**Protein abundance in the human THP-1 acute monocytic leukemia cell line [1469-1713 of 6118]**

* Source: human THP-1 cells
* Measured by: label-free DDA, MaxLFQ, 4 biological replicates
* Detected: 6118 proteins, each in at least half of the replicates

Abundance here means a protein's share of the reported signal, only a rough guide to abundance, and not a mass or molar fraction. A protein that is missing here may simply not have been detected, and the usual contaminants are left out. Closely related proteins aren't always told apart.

gene_name	accession	protein_name	abundance (ppm)	found_in
FAM120A	Q9NZB2	Constitutive coactivator of PPAR-gamma-like protein 1	100	4/4
BST1	Q10588	ADP-ribosyl cyclase/cyclic ADP-ribose hydrolase 2	100	4/4
CHD2	O14647	Chromodomain-helicase-DNA-binding protein 2	100	4/4
PTCD3	Q96EY7	Small ribosomal subunit protein mS39	100	4/4
GLS	O94925	Glutaminase kidney isoform, mitochondrial	100	4/4
PFDN2	Q9UHV9	Prefoldin subunit 2	100	4/4
NUP62	P37198	Nuclear pore glycoprotein p62	100	4/4
DDAH2	O95865	Putative hydrolase DDAH2	100	4/4
HMGCS1	Q01581	Hydroxymethylglutaryl-CoA synthase, cytoplasmic	100	4/4
PSAT1	Q9Y617	Phosphoserine aminotransferase	100	4/4
CWC22	Q9HCG8	Pre-mRNA-splicing factor CWC22 homolog	100	4/4
NDUFB10	O96000	NADH dehydrogenase [ubiquinone] 1 beta subcomplex subunit 10	100	4/4
TOMM22	Q9NS69	Mitochondrial import receptor subunit TOM22 homolog	100	4/4
NOL6	Q9H6R4	Nucleolar protein 6	100	4/4
PKN1	Q16512	Serine/threonine-protein kinase N1	100	4/4
ATAD2	Q6PL18	ATPase family AAA domain-containing protein 2	100	4/4
GET3	O43681	ATPase GET3	100	4/4
TSPO	P30536	Translocator protein	100	4/4
TSFM	P43897	Elongation factor Ts, mitochondrial	100	4/4
PFKM	P08237	ATP-dependent 6-phosphofructokinase, muscle type	100	4/4
CARS1	P49589	Cysteine--tRNA ligase, cytoplasmic	100	4/4
PDE12	Q6L8Q7	2',5'-phosphodiesterase 12	100	4/4
WAPL	Q7Z5K2	Wings apart-like protein homolog	100	4/4
WDR36	Q8NI36	WD repeat-containing protein 36	100	4/4
PRKAR2A	P13861	cAMP-dependent protein kinase type II-alpha regulatory subunit	100	4/4
CAPN2	P17655	Calpain-2 catalytic subunit	100	4/4
PIGS	Q96S52	GPI-anchor transamidase component PIGS	100	4/4
GAPVD1	Q14C86	GTPase-activating protein and VPS9 domain-containing protein 1	100	4/4
GYS1	P13807	Glycogen [starch] synthase, muscle	100	4/4
SIN3A	Q96ST3	Paired amphipathic helix protein Sin3a	100	4/4
ELOA	Q14241	Elongin-A	100	4/4
PSMB3	P49720	Proteasome subunit beta type-3	100	4/4
AHCTF1	Q8WYP5	Protein ELYS	100	4/4
TMED2	Q15363	Transmembrane emp24 domain-containing protein 2	100	4/4
COX17	Q14061	Cytochrome c oxidase copper chaperone	100	4/4
ATP6V1E1	P36543	V-type proton ATPase subunit E 1	100	4/4
FAM107B	Q9H098	Protein FAM107B	99	4/4
FANCD2	Q9BXW9	Fanconi anemia group D2 protein	99	4/4
TMA7	Q9Y2S6	Translation machinery-associated protein 7	99	4/4
GTF2F2	P13984	General transcription factor IIF subunit 2	99	4/4
PTPN11	Q06124	Tyrosine-protein phosphatase non-receptor type 11	99	4/4
VPS29	Q9UBQ0	Vacuolar protein sorting-associated protein 29	99	4/4
NDUFA4	O00483	Cytochrome c oxidase subunit NDUFA4	99	4/4
EHD1	Q9H4M9	EH domain-containing protein 1	99	4/4
NUP54	Q7Z3B4	Nucleoporin p54	99	4/4
ITGAL	P20701	Integrin alpha-L	99	4/4
SCAMP2	O15127	Secretory carrier-associated membrane protein 2	98	4/4
LIMS1	P48059	LIM and senescent cell antigen-like-containing domain protein 1	98	4/4
MRC2	Q9UBG0	C-type mannose receptor 2	98	4/4
INTS3	Q68E01	Integrator complex subunit 3	98	4/4
RBM28	Q9NW13	RNA-binding protein 28	97	4/4
OSBPL8	Q9BZF1	Oxysterol-binding protein-related protein 8	97	4/4
SNRPC	P09234	U1 small nuclear ribonucleoprotein C	97	4/4
MRPL46	Q9H2W6	Large ribosomal subunit protein mL46	97	4/4
STOM	P27105	Stomatin	97	4/4
DAD1	P61803	Dolichyl-diphosphooligosaccharide--protein glycosyltransferase subunit DAD1	97	4/4
MAD1L1	Q9Y6D9	Mitotic spindle assembly checkpoint protein MAD1	97	4/4
NCAPD3	P42695	Condensin-2 complex subunit D3	96	4/4
TAPBP	O15533	Tapasin	96	4/4
TTC1	Q99614	Tetratricopeptide repeat protein 1	96	4/4
GNB4	Q9HAV0	Guanine nucleotide-binding protein subunit beta-4	96	4/4
FAM98B	Q52LJ0	Protein FAM98B	96	4/4
RFC1	P35251	Replication factor C subunit 1	96	4/4
CEBPZ	Q03701	CCAAT/enhancer-binding protein zeta	96	4/4
CIP2A	Q8TCG1	Protein CIP2A	96	4/4
RPRD1B	Q9NQG5	Regulation of nuclear pre-mRNA domain-containing protein 1B	96	4/4
ARID1A	O14497	AT-rich interactive domain-containing protein 1A	96	4/4
PELP1	Q8IZL8	Proline-, glutamic acid- and leucine-rich protein 1	96	4/4
ILK	Q13418	Scaffold protein ILK	96	4/4
VTA1	Q9NP79	Vacuolar protein sorting-associated protein VTA1 homolog	96	4/4
BLVRA	P53004	Biliverdin reductase A	96	4/4
QKI	Q96PU8	KH domain-containing RNA-binding protein QKI	96	4/4
CPSF7	Q8N684	Cleavage and polyadenylation specificity factor subunit 7	96	4/4
WDR43	Q15061	WD repeat-containing protein 43	96	4/4
SLC2A1	P11166	Solute carrier family 2, facilitated glucose transporter member 1	96	4/4
PTPN1	P18031	Tyrosine-protein phosphatase non-receptor type 1	95	4/4
DNAJC3	Q13217	DnaJ homolog subfamily C member 3	95	4/4
MORF4L1	Q9UBU8	Mortality factor 4-like protein 1	95	4/4
ATG3	Q9NT62	Ubiquitin-like-conjugating enzyme ATG3	95	4/4
RFC5	P40937	Replication factor C subunit 5	95	4/4
HGS	O14964	Hepatocyte growth factor-regulated tyrosine kinase substrate	95	4/4
DDX47	Q9H0S4	Probable ATP-dependent RNA helicase DDX47	95	4/4
SLK	Q9H2G2	STE20-like serine/threonine-protein kinase	95	4/4
RAE1	P78406	mRNA export factor RAE1	95	4/4
NIT2	Q9NQR4	Omega-amidase NIT2	95	4/4
TPX2	Q9ULW0	Targeting protein for Xklp2	94	4/4
LSM8	O95777	U6 snRNA-associated Sm-like protein LSm8	94	4/4
WDR82	Q6UXN9	WD repeat-containing protein 82	94	4/4
ZNF638	Q14966	Zinc finger protein 638	94	4/4
XPO7	Q9UIA9	Exportin-7	94	4/4
HDHD5	Q9BXW7	Haloacid dehalogenase-like hydrolase domain-containing 5	94	4/4
TFG	Q92734	Protein TFG	94	4/4
TM9SF2	Q99805	Transmembrane 9 superfamily member 2	94	4/4
UQCRB	P14927	Cytochrome b-c1 complex subunit 7	94	4/4
RPAP3	Q9H6T3	RNA polymerase II-associated protein 3	94	4/4
EMG1	Q92979	Ribosomal RNA small subunit methyltransferase NEP1	94	4/4
CRKL	P46109	Crk-like protein	94	4/4
PLD4	Q96BZ4	5'-3' exonuclease PLD4	93	4/4
NUFIP2	Q7Z417	FMR1-interacting protein NUFIP2	93	4/4
PIN1	Q13526	Peptidyl-prolyl cis-trans isomerase NIMA-interacting 1	93	4/4
CIAO1	O76071	Probable cytosolic iron-sulfur protein assembly protein CIAO1	93	4/4
NDUFA5	Q16718	NADH dehydrogenase [ubiquinone] 1 alpha subcomplex subunit 5	93	4/4
RAB8A	P61006	Ras-related protein Rab-8A	93	4/4
CUL2	Q13617	Cullin-2	93	4/4
DNTTIP2	Q5QJE6	Deoxynucleotidyltransferase terminal-interacting protein 2	93	4/4
GOLM1	Q8NBJ4	Golgi membrane protein 1	93	4/4
NAA50	Q9GZZ1	N-alpha-acetyltransferase 50	93	4/4
MRPS5	P82675	Small ribosomal subunit protein uS5m	92	4/4
LIG3	P49916	DNA ligase 3	92	4/4
RNF114	Q9Y508	E3 ubiquitin-protein ligase RNF114	92	4/4
COX7C	P15954	Cytochrome c oxidase subunit 7C, mitochondrial	92	4/4
VPS52	Q8N1B4	Vacuolar protein sorting-associated protein 52 homolog	92	4/4
BYSL	Q13895	Bystin	92	4/4
PEPD	P12955	Xaa-Pro dipeptidase	92	4/4
PPIG	Q13427	Peptidyl-prolyl cis-trans isomerase G	92	4/4
GNAS	P63092	Guanine nucleotide-binding protein G(s) subunit alpha isoforms short	92	4/4
PFDN1	O60925	Prefoldin subunit 1	91	4/4
ABHD14B	Q96IU4	Putative protein-lysine deacylase ABHD14B	91	4/4
UBXN1	Q04323	UBX domain-containing protein 1	91	4/4
ARID3A	Q99856	AT-rich interactive domain-containing protein 3A	91	4/4
NEMF	O60524	Ribosome quality control complex subunit NEMF	91	4/4
OSTF1	Q92882	Osteoclast-stimulating factor 1	91	4/4
CTR9	Q6PD62	RNA polymerase-associated protein CTR9 homolog	91	4/4
PLPBP	O94903	Pyridoxal phosphate homeostasis protein	91	4/4
MOV10	Q9HCE1	Helicase MOV-10	91	4/4
SH3GLB1	Q9Y371	Endophilin-B1	91	4/4
SUCLG2	Q96I99	Succinate--CoA ligase [GDP-forming] subunit beta, mitochondrial	91	4/4
LAIR1	Q6GTX8	Leukocyte-associated immunoglobulin-like receptor 1	90	4/4
ZC3H11A	O75152	Zinc finger CCCH domain-containing protein 11A	90	4/4
ATP5ME	P56385	ATP synthase F(0) complex subunit e, mitochondrial	90	4/4
DDX27	Q96GQ7	Probable ATP-dependent RNA helicase DDX27	90	4/4
CLPX	O76031	ATP-dependent clpX-like chaperone, mitochondrial	90	4/4
ETHE1	O95571	Persulfide dioxygenase ETHE1, mitochondrial	90	4/4
SPTLC1	O15269	Serine palmitoyltransferase 1	90	4/4
DNPEP	Q9ULA0	Aspartyl aminopeptidase	90	4/4
PDAP1	Q13442	28 kDa heat- and acid-stable phosphoprotein	90	4/4
GNS	P15586	N-acetylglucosamine-6-sulfatase	90	4/4
SCFD1	Q8WVM8	Sec1 family domain-containing protein 1	90	4/4
TOMM34	Q15785	Mitochondrial import receptor subunit TOM34	90	4/4
NUP43	Q8NFH3	Nucleoporin Nup43	89	4/4
NEK9	Q8TD19	Serine/threonine-protein kinase Nek9	89	4/4
HLA-DRA	P01903	HLA class II histocompatibility antigen, DR alpha chain	89	4/4
TRIM4	Q9C037	E3 ubiquitin-protein ligase TRIM4	89	4/4
PRPF31	Q8WWY3	U4/U6 small nuclear ribonucleoprotein Prp31	89	4/4
WDHD1	O75717	WD repeat and HMG-box DNA-binding protein 1	89	4/4
KIF2A	O00139	Kinesin-like protein KIF2A	89	4/4
TES	Q9UGI8	Testin	89	4/4
CSRP1	P21291	Cysteine and glycine-rich protein 1	89	4/4
DDX50	Q9BQ39	ATP-dependent RNA helicase DDX50	89	4/4
ELAC2	Q9BQ52	Zinc phosphodiesterase ELAC protein 2	89	4/4
DHFR	P00374	Dihydrofolate reductase	89	4/4
XRCC1	P18887	DNA repair protein XRCC1	89	4/4
TUBGCP2	Q9BSJ2	Gamma-tubulin complex component 2	88	4/4
RAD21	O60216	Double-strand-break repair protein rad21 homolog	88	4/4
RTCA	O00442	RNA 3'-terminal phosphate cyclase	88	4/4
DIDO1	Q9BTC0	Death-inducer obliterator 1	88	4/4
CASP1	P29466	Caspase-1	88	4/4
TBC1D15	Q8TC07	TBC1 domain family member 15	88	4/4
WNK1	Q9H4A3	Serine/threonine-protein kinase WNK1	88	4/4
USP4	Q13107	Ubiquitin carboxyl-terminal hydrolase 4	88	4/4
GRSF1	Q12849	G-rich sequence factor 1	88	4/4
DDX24	Q9GZR7	ATP-dependent RNA helicase DDX24	88	4/4
RAB21	Q9UL25	Ras-related protein Rab-21	88	4/4
RPA3	P35244	Replication protein A 14 kDa subunit	88	4/4
NAMPT	P43490	Nicotinamide phosphoribosyltransferase	88	4/4
VPS25	Q9BRG1	Vacuolar protein-sorting-associated protein 25	87	4/4
NAA10	P41227	N-alpha-acetyltransferase 10	87	4/4
RCOR1	Q9UKL0	REST corepressor 1	87	4/4
ACOT7	O00154	Cytosolic acyl coenzyme A thioester hydrolase	87	4/4
TMCO1	Q9UM00	Calcium load-activated calcium channel	87	4/4
PAFAH1B2	P68402	Platelet-activating factor acetylhydrolase IB subunit alpha2	86	4/4
ATOX1	O00244	Copper transport protein ATOX1	86	4/4
ABCD3	P28288	ATP-binding cassette sub-family D member 3	86	4/4
BOP1	Q14137	Ribosome biogenesis protein BOP1	86	4/4
STK4	Q13043	Serine/threonine-protein kinase 4	86	4/4
FN1	P02751	Fibronectin	86	4/4
MRPL37	Q9BZE1	Large ribosomal subunit protein mL37	86	4/4
NBEAL2	Q6ZNJ1	Neurobeachin-like protein 2	86	4/4
RPE	Q96AT9	Ribulose-phosphate 3-epimerase	86	4/4
THOC3	Q96J01	THO complex subunit 3	86	4/4
RAB1B	Q9H0U4	Ras-related protein Rab-1B	86	4/4
ALOX5AP	P20292	Arachidonate 5-lipoxygenase-activating protein	85	4/4
SLC25A13	Q9UJS0	Electrogenic aspartate/glutamate antiporter SLC25A13, mitochondrial	85	4/4
PDIA5	Q14554	Protein disulfide-isomerase A5	85	4/4
FAH	P16930	Fumarylacetoacetase	85	4/4
PCK2	Q16822	Phosphoenolpyruvate carboxykinase [GTP], mitochondrial	85	4/4
TM9SF3	Q9HD45	Transmembrane 9 superfamily member 3	85	4/4
WDR18	Q9BV38	WD repeat-containing protein 18	85	4/4
ADAM10	O14672	Disintegrin and metalloproteinase domain-containing protein 10	85	4/4
ARHGEF6	Q15052	Rho guanine nucleotide exchange factor 6	85	4/4
GBA1	P04062	Lysosomal acid glucosylceramidase	85	4/4
SCCPDH	Q8NBX0	Saccharopine dehydrogenase-like oxidoreductase	85	4/4
FAF2	Q96CS3	FAS-associated factor 2	85	4/4
GATAD2A	Q86YP4	Transcriptional repressor p66-alpha	85	4/4
SWAP70	Q9UH65	Switch-associated protein 70	85	4/4
ZRANB2	O95218	Zinc finger Ran-binding domain-containing protein 2	84	4/4
ARL6IP5	O75915	PRA1 family protein 3	84	4/4
PYGB	P11216	Glycogen phosphorylase, brain form	84	4/4
RTTN	Q86VV8	Rotatin	84	3/4
CTSS	P25774	Cathepsin S	84	4/4
NDUFA9	Q16795	NADH dehydrogenase [ubiquinone] 1 alpha subcomplex subunit 9, mitochondrial	84	4/4
IK	Q13123	Protein Red	84	4/4
SCRIB	Q14160	Protein scribble homolog	84	4/4
TMX3	Q96JJ7	Protein disulfide-isomerase TMX3	84	4/4
PTPN12	Q05209	Tyrosine-protein phosphatase non-receptor type 12	84	4/4
PAPOLA	P51003	Poly(A) polymerase alpha	84	4/4
PPCS	Q9HAB8	Phosphopantothenate--cysteine ligase	84	4/4
CPSF3	Q9UKF6	Cleavage and polyadenylation specificity factor subunit 3	84	4/4
HERC2	O95714	E3 ubiquitin-protein ligase HERC2	84	4/4
IKZF1	Q13422	DNA-binding protein Ikaros	83	4/4
RAB18	Q9NP72	Ras-related protein Rab-18	83	4/4
UBA7	P41226	Ubiquitin-like modifier-activating enzyme 7	83	4/4
RNASEH2C	Q8TDP1	Ribonuclease H2 subunit C	83	4/4
EPS15	P42566	Epidermal growth factor receptor substrate 15	83	4/4
LTN1	O94822	E3 ubiquitin-protein ligase listerin	83	4/4
PPP2R5D	Q14738	Serine/threonine-protein phosphatase 2A 56 kDa regulatory subunit delta isoform	83	4/4
MTHFD2	P13995	Bifunctional methylenetetrahydrofolate dehydrogenase/cyclohydrolase, mitochondrial	83	4/4
CZIB	Q9NWV4	CXXC motif containing zinc binding protein	82	4/4
NCOR1	O75376	Nuclear receptor corepressor 1	82	4/4
HDGFL2	Q7Z4V5	Hepatoma-derived growth factor-related protein 2	82	4/4
PGRMC1	O00264	Membrane-associated progesterone receptor component 1	82	4/4
ZEB2	O60315	Zinc finger E-box-binding homeobox 2	82	4/4
HYPK	Q9NX55	Huntingtin-interacting protein K	82	4/4
IGF2BP1	Q9NZI8	Insulin-like growth factor 2 mRNA-binding protein 1	82	4/4
NFKB1	P19838	Nuclear factor NF-kappa-B p105 subunit	82	4/4
GTF3C1	Q12789	General transcription factor 3C polypeptide 1	82	4/4
PTK2B	Q14289	Protein-tyrosine kinase 2-beta	82	4/4
ZW10	O43264	Centromere/kinetochore protein zw10 homolog	82	4/4
SMNDC1	O75940	Survival of motor neuron-related-splicing factor 30	82	4/4
NUP153	P49790	Nuclear pore complex protein Nup153	82	4/4
POLR2C	P19387	DNA-directed RNA polymerase II subunit RPB3	82	4/4
DPY30	Q9C005	Protein dpy-30 homolog	81	4/4
RBM26	Q5T8P6	RNA-binding protein 26	81	4/4
RPL37A	M0R2L6	Ribosomal protein L37a	81	4/4
VAPB	O95292	Vesicle-associated membrane protein-associated protein B/C	81	4/4
ARHGAP15	Q53QZ3	Rho GTPase-activating protein 15	81	4/4
DHX36	Q9H2U1	ATP-dependent DNA/RNA helicase DHX36	81	4/4
ACSL4	O60488	Long-chain-fatty-acid--CoA ligase 4	81	4/4
NAE1	Q13564	NEDD8-activating enzyme E1 regulatory subunit	81	4/4
GAK	O14976	Cyclin-G-associated kinase	81	4/4
MT2A/MT1G	P02795	Metallothionein-2	81	4/4
POLR1A	O95602	DNA-directed RNA polymerase I subunit RPA1	81	4/4
CTNNBL1	Q8WYA6	Beta-catenin-like protein 1	81	4/4
SLC25A11	Q02978	Mitochondrial 2-oxoglutarate/malate carrier protein	81	4/4
TUBGCP3	Q96CW5	Gamma-tubulin complex component 3	80	4/4